Itgb4 (Integrin beta-4) in Mus musculus [A2A863]

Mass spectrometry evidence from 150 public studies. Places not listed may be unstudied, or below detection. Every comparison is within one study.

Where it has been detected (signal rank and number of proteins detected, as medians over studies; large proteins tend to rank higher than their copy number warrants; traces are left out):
colon epithelium (Mus musculus with Citrobacter rodentium); rank 68 of 6300 (1 study)
cornea (Mus musculus with Homo sapiens); rank 68 of 830 (1 study)
sciatic nerve; rank 200 of 5500 (6 studies, 90 to 300)
dorsal root ganglion; rank 420 of 7900 (3 studies, 38 to 620)
colon epithelial cells; rank 370 of 4700 (5 studies, 99 to 460)
back skin dermis; rank 240 of 1900 (1 study)
cortical thymic epithelial cells; rank 320 of 2900 (1 study)
Paneth cells; rank 400 of 4600 (1 study)
Paneth cells (Mus musculus with Salmonella enterica); rank 400 of 4600 (1 study)
distal colon; rank 490 of 6000 (1 study)
proximal colon; rank 540 of 5900 (1 study)
paw skin; rank 580 of 6900 (2 studies, 540 to 620)
pancreatic cancer cells; rank 650 of 7100 (1 study)
hepatoma cells; rank 740 of 8600 (1 study)
ear dermis; rank 360 of 2000 (1 study)
cornea; rank 300 of 1000 (2 studies, 70 to 540)
colon (Mus musculus with Citrobacter rodentium); rank 680 of 4700 (1 study)
intestinal epithelial cells; rank 850 of 7300 (1 study)
peripheral nerve; rank 550 of 2900 (1 study)
intestinal villus; rank 320 of 1000 (1 study)
intestinal crypts; rank 620 of 3800 (2 studies, 500 to 740)
gastric epithelial cells; rank 680 of 4400 (1 study)
submandibular gland; rank 650 of 3900 (1 study)
Hepa 1-6 cells; rank 960 of 7800 (1 study)
pancreas; rank 910 of 7000 (3 studies, 160 to 2000)
intestinal organoids; rank 770 of 4600 (3 studies, 640 to 2100)
bEnd.3 cells; rank 830 of 5300 (2 studies, 710 to 960)
colon absorptive progenitor cells; rank 480 of 1600 (1 study)
intestinal smooth muscle; rank 390 of 960 (1 study)
ileum; rank 790 of 3800 (2 studies, 660 to 910)
colon enterocytes; rank 500 of 1500 (1 study)
sublingual gland; rank 840 of 3900 (1 study)
intestinal crypt (Paneth cell-enriched); rank 440 of 1000 (1 study)
colon crypt stem cells; rank 580 of 1600 (1 study)
colon; rank 850 of 3300 (12 studies, middle half 780 to 1000)
cecum; rank 980 of 4200 (1 study)
MH22a cells; rank 1200 of 6300 (1 study)
jejunum; rank 1100 of 5400 (3 studies, 670 to 1500)
small intestine epithelium; rank 1000 of 4200 (2 studies, 720 to 1300)
colon secretory progenitor cells; rank 540 of 1100 (1 study)
LM3 cells; rank 1300 of 5800 (1 study)
large intestine; rank 1600 of 7300 (1 study)
intestine; rank 1500 of 6000 (4 studies, 440 to 2000)
muscle stem cells; rank 1500 of 5900 (2 studies, 620 to 2400)
skin; rank 1000 of 2600 (4 studies, 120 to 2200)
small intestine; rank 1600 of 6000 (2 studies, 1400 to 1900)
primary myoblasts; rank 1600 of 5000 (2 studies, 390 to 2700)
colonic mucus; rank 870 of 1500 (1 study)
subcutaneous white adipose tissue; rank 1900 of 7100 (2 studies, 1300 to 2500)
cerebral microvessels; rank 1100 of 2300 (1 study)
tendon; rank 1200 of 3000 (2 studies, 650 to 1800)
corpus callosum; rank 1500 of 4500 (1 study)
thymus; rank 2100 of 7900 (2 studies, 2000 to 2200)
trachea; rank 880 of 1300 (1 study)
TtT/GF cells; rank 1100 of 2000 (1 study)
stomach; rank 2200 of 7700 (3 studies, 2000 to 2600)
cecal submucosal edema; rank 1200 of 2100 (1 study)
forepaw; rank 1600 of 3500 (1 study)
forebrain; rank 2400 of 7600 (1 study)
subcutaneous adipose tissue; rank 2200 of 6200 (2 studies, 1800 to 2600)
small cell lung cancer cells; rank 2200 of 5700 (1 study)
back skin; rank 1800 of 3600 (1 study)
kidney medullary cells; rank 2000 of 4200 (1 study)
thoracic aorta; rank 2900 of 7900 (1 study)
superior mesenteric artery; rank 1600 of 2400 (1 study)
soleus muscle; rank 2300 of 4900 (4 studies, 2200 to 2900)
mIMCD3 cells; rank 2500 of 5400 (1 study)
lung adenocarcinoma cells; rank 2600 of 5500 (1 study)
diaphragm; rank 2700 of 6100 (1 study)
pancreatic cancer organoids; rank 2500 of 5100 (1 study)
brain endothelial cells; rank 2800 of 5500 (3 studies, 1700 to 3600)
left atrium; rank 2800 of 5300 (2 studies, 2300 to 3400)
iKras PDAC cells; rank 2800 of 5100 (1 study)
circle of Willis; rank 2500 of 4000 (1 study)
glomerular endothelial cells; rank 2500 of 4000 (1 study)
glomeruli; rank 4000 of 9700 (1 study)
right atrium; rank 3000 of 5500 (2 studies, 2400 to 3600)
adipose tissue; rank 3300 of 6500 (1 study)
alveolar type 2 cells; rank 2500 of 3700 (1 study)
visceral adipose tissue; rank 4000 of 8700 (1 study)
kidney; rank 3900 of 7900 (3 studies, 2600 to 5500)
pancreatic islets; rank 3700 of 7000 (2 studies, 2700 to 4700)
heart; rank 3300 of 5400 (2 studies, 3000 to 3700)
right ventricle; rank 3300 of 5100 (1 study)
pancreatic epithelial cells; rank 3300 of 5400 (1 study)
glomerulus; rank 4000 of 7200 (2 studies, 3300 to 4600)
brown adipose tissue; rank 3700 of 6000 (3 studies, 2800 to 4000)
skeletal muscle; rank 3600 of 5600 (4 studies, 2300 to 5300)
left ventricle; rank 3400 of 4900 (1 study)
lung; rank 4300 of 7100 (6 studies, 3500 to 4800)
spleen; rank 4400 of 6800 (2 studies, 3900 to 5000)
gonadal adipose tissue; rank 4400 of 6400 (1 study)
lung fibroblasts; rank 4900 of 7100 (1 study)
kidney glomerulus; rank 5800 of 8800 (1 study)

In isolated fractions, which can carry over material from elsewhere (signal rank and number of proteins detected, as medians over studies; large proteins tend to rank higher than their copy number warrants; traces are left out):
dermal microvascular endothelial cells, extracellular vesicles; rank 9 of 3300 (1 study)
TKE2 cells, extracellular vesicles; rank 18 of 1200 (1 study)
pancreatic cancer cells, cell surface; rank 23 of 590 (1 study)
intestine, integral membranes; rank 51 of 1900 (1 study)
4T1 cells, microvesicles; rank 34 of 460 (1 study)
4T1 cells, small extracellular vesicles; rank 98 of 3300 (2 studies, 62 to 130)
4T1 cells, extracellular vesicles; rank 58 of 1100 (1 study)
HCA1 hepatocellular carcinoma cells, extracellular vesicles; rank 46 of 560 (1 study)
4T1 cells, big extracellular vesicles; rank 82 of 620 (1 study)
tail tendon, soluble fraction; rank 200 of 2600 (1 study)
urinary bladder, integral membranes; rank 180 of 1800 (1 study)
bone marrow, membranes; rank 520 of 8900 (1 study)
sciatic nerve, myelin; rank 240 of 1000 (1 study)
iKras PDAC cells, RNA-bound proteins (OOPS interface); rank 430 of 2600 (1 study)
small intestinal epithelial cells, membranes; rank 740 of 6400 (1 study)
intestinal organoids, mitochondria; rank 490 of 2700 (1 study)
9091 pancreatic cancer cells, culture medium; rank 520 of 2700 (1 study)
pancreas, soluble fraction; rank 1000 of 4000 (1 study)
bone marrow, cytoplasm; rank 2300 of 8000 (1 study)

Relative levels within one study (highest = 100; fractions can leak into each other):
left atrium 100, right atrium 71, right ventricle 35, left ventricle 34
large intestine 100, small intestine 72, stomach 72, subcutaneous white adipose tissue 54, down to kidney 12
sciatic nerve 100, dorsal root ganglion 37, paw skin 27, dorsal spinal cord 1
fractions of 4T1 cells: motile vesicles 100, 2800 g pellet 76, small extracellular vesicles 64, large extracellular vesicles 55, down to blebbisomes 45

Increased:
cytoplasmic fraction of bone marrow cells from INR leukemic mice co-cultured with bone marrow endothelial cells; Compound 27 Elovl1 inhibitor (5 days) vs vehicle: 1.5-fold (n=3)
cultured Kras-driven mouse cancer cells (PMXS vector control line); 24 h starvation vs untreated: 1.4-fold (n=3)
EpCAM+ colonic epithelial cells sorted from distal colon of C57BL/6 mice; wild-type C. rodentium-attached cells (6 dpi) vs uninfected: 1.5-fold (n=3)
EpCAM+ colonic epithelial cells sorted from distal colon of C57BL/6 mice; CRM12 C. rodentium-attached cells (6 dpi) vs uninfected: 1.6-fold (n=3)
mouse embryonic fibroblasts and early iPSC colonies during reprogramming with Yamanaka factors; day 3 vs day 0 of reprogramming, wild-type: 2.8-fold (n=3)
kidney of male mice; ischemia-reperfusion injury vs sham, both on control diet: 1.8-fold (n=3)
kidney of mice with hepatocyte-specific Uox deletion and control mice; liver-specific Uox knockout vs control: 1.6-fold (n=6)
livers of adult female mice after 24 h fasting; hepatocyte Tsc1 knockout vs wild type: 1.7-fold (n=4)
quiescent primary lung fibroblasts from mice, grown to confluence in culture; 32 °C vs 37 °C, both in 350 mOsm/l medium: 1.5-fold (n=2)
tears of adult female mice; corneal abrasion (18 h) vs basal, in Pax6+/+ mice: quantified only in Female WT abraded (n=5)
tears of adult female mice; corneal abrasion (18 h) vs basal, in Pax6+/- mutant mice: quantified only in Female mutant abraded (n=5)

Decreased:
secreted proteins in concentrated culture supernatant of mouse 9091 pancreatic cancer cells; trametinib plus nintedanib (3 days) vs untreated: 2.4-fold (n=3)
secreted proteins in concentrated culture supernatant of mouse 9091 pancreatic cancer cells; trametinib plus nintedanib (7 days) vs untreated: 3.5-fold (n=3)
cultured Kras-driven mouse cancer cells (PMXS vector control line); interferon gamma vs untreated: 1.5-fold (n=3)
mouse embryonic fibroblasts and early iPSC colonies during reprogramming with Yamanaka factors; CYLD-deficient vs wild-type, day 4 of reprogramming: 2.4-fold (n=3)
mini-gut organoids grown from mouse Lgr5+ intestinal stem cells in Matrigel; differentiated enterocyte-like state (Wnt inhibition with IWP-2) vs crypt-like state (Wnt stimulation with CHIR99021): 2-fold (n=3)
mini-gut organoids grown in Matrigel from mouse Lgr5+ intestinal stem cells; differentiated (Wnt inhibition, IWP-2) vs crypt-like (Wnt stimulation, CHIR99021): 2-fold (n=3)
distant normal liver tissue of mice with hepatocellular carcinoma; HCC recurrence vs no recurrence: 3.8-fold (n=7)
whole lung of C57BL/6 mice; old (24 months) vs young (3 months): quantified only in young (n=4)
quiescent primary lung fibroblasts from mice, grown to confluence in culture; 450 mOsm/l medium vs 350 mOsm/l control, both at 37 °C: 1.6-fold (n=2)
primary myoblasts isolated from mouse gastrocnemius muscle and expanded in culture; ERK inhibitor (24 h) vs DMSO: 2-fold (n=3)
spleen of C57BL/6J mice; 4 weeks vs 1 week of age: 1.9-fold (n=10)

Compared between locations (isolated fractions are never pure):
extracellular vesicles from mouse 4T1 breast cancer cells; MoVes vs small EVs: 1.7-fold higher (n=3)
extracellular vesicles from mouse 4T1 breast cancer cells; MoVes vs large EVs: 1.6-fold higher (n=3)
Mus musculus; dorsal spinal cord vs dorsal root ganglia: 30-fold lower (n=6)
Mus musculus nuclear extract; kidney vs liver, ZT7: quantified only in Kidney ZT7 (n=3)
heart tissue of mice; left atrium vs left ventricle: 3-fold higher (n=3)
Mus musculus nuclear extract; lung vs liver, ZT7: quantified only in Lung ZT7 (n=3)
Mus musculus nuclear extract; lung vs liver, ZT10: 14-fold higher (n=3)
heart tissue of mice; right atrium vs right ventricle: 2-fold higher (n=3)

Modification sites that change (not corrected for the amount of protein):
S1327 phosphorylation (A2A863): mouse NMuMG mammary epithelial cells stably expressing the indicated construct; full-length Fgfr2 overexpression vs GFP: 2.2-fold lower (n=4)
S1327 phosphorylation (A2A863): mouse NMuMG mammary epithelial cells stably expressing the indicated construct; Fgfr2 lacking exon 18 overexpression vs GFP: 3.2-fold lower (n=4)
S1451 phosphorylation (A2A863): mouse NMuMG mammary epithelial cells stably expressing the indicated construct; Fgfr2 lacking exon 18 overexpression vs GFP: quantified only in GFP control (n=4)
S1454 phosphorylation (A2A863): mouse NMuMG mammary epithelial cells stably expressing the indicated construct; full-length Fgfr2 overexpression vs GFP: 1.6-fold lower (n=4)
S1454 phosphorylation (A2A863): mouse NMuMG mammary epithelial cells stably expressing the indicated construct; Fgfr2 lacking exon 18 overexpression vs GFP: 1.7-fold lower (n=4)
S1470 phosphorylation (A2A863): mouse NMuMG mammary epithelial cells stably expressing the indicated construct; Fgfr2 lacking exon 18 overexpression vs GFP: 1.6-fold lower (n=4)
S1490 phosphorylation (A2A863): quiescent primary lung fibroblasts from mice, grown to confluence in culture; 450 mOsm/l medium vs 350 mOsm/l control, both at 37 °C: 1.8-fold lower (n=2)
S1499 phosphorylation (A2A863): mouse NMuMG mammary epithelial cells stably expressing the indicated construct; full-length Fgfr2 overexpression vs GFP: 1.6-fold lower (n=4)
S1499 phosphorylation (A2A863): mouse NMuMG mammary epithelial cells stably expressing the indicated construct; Fgfr2 lacking exon 18 overexpression vs GFP: 1.5-fold lower (n=4)
S1787 phosphorylation (A2A863): mouse embryonic stem cells grown in SILAC medium; etoposide (0.5 µM, 4 h) vs untreated: 2.4-fold higher (n=2)
S1787 phosphorylation (A2A863): mouse NMuMG mammary epithelial cells stably expressing the indicated construct; full-length Fgfr2 overexpression vs GFP: 1.6-fold lower (n=4)
S1787 phosphorylation (A2A863): mouse NMuMG mammary epithelial cells stably expressing the indicated construct; Fgfr2 lacking exon 18 overexpression vs GFP: 2-fold lower (n=4)
T1526 phosphorylation (A2A863): quiescent primary lung fibroblasts from mice, grown to confluence in culture; 450 mOsm/l medium vs 350 mOsm/l control, both at 37 °C: 1.8-fold lower (n=2)
Y1189 phosphotyrosine (A2A863): mouse NMuMG mammary epithelial cells stably expressing the indicated construct; Fgfr2 lacking exon 18 vs full-length Fgfr2: 3-fold higher (n=3)